# NTF2-related export protein (Nxt1) in Drosophila melanogaster

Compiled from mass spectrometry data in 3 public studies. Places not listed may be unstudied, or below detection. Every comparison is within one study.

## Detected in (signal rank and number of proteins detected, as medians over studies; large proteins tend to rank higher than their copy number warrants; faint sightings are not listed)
• prepupa | no. 3100 of 6900 (1 study)

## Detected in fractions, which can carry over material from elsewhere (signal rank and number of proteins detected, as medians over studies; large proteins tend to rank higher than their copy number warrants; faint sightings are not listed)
• embryo, nucleus | no. 560 of 3600 (1 study)

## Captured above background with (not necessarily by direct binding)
• Panx-HA pull-down vs untagged control, in anti-HA pull-downs from Drosophila melanogaster: 120× (n=2)
• Nxf2-HA pull-down vs untagged control, in anti-HA pull-downs from Drosophila melanogaster: 140× (n=2)